**aagr-3 Glucosidase II subunit alpha, Caenorhabditis elegans**

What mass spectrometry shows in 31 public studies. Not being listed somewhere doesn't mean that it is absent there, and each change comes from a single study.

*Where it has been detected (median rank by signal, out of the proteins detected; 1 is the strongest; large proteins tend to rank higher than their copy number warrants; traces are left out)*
* dauer larva; rank 340 of 3100 (1 study)
* larva; rank 370 of 3300 (1 study)
* whole animal; rank 550 of 4700 (4 studies, 340 to 850)
* whole organism; rank 600 of 4100 (6 studies, 440 to 940)
* intestine; rank 470 of 2100 (1 study)
* young adult; rank 590 of 3000 (4 studies, 340 to 760)
* embryo; rank 490 of 1900 (1 study)
* whole body (Caenorhabditis elegans with Salmonella enterica); rank 220 of 320 (1 study)
* whole body; rank 590 of 1800 (9 studies, middle half 560 to 720)
* L4 larva; rank 750 of 1700 (1 study)
* gonad; rank 950 of 2500 (1 study)
* whole worm; rank 760 of 1400 (1 study)
* adult worm; rank 950 of 2100 (1 study)

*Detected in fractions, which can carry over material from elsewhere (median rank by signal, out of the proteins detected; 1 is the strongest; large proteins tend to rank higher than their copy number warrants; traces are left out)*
* whole-animal lysate, soluble fraction; rank 450 of 4000 (1 study)
* whole animal, insoluble fraction; rank 540 of 3900 (1 study)
* whole animal, polysomes; rank 640 of 2900 (1 study)

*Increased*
* adult day 5 vs adult day 1 — single whole adult Caenorhabditis elegans worms — 1.8× (n=11)
* day 5 vs day 1 of adulthood, wild type — whole adult C. elegans worms — 1.7× (n=4)

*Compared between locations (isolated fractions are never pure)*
* gonad vs intestine, single-worm tissue — Caenorhabditis elegans — 3.5× lower (n=6)
* gonad vs intestine, tissue pooled from five worms — Caenorhabditis elegans — 4.1× lower (n=4)
* gonad vs intestine — Caenorhabditis elegans — 9.4× lower (n=3)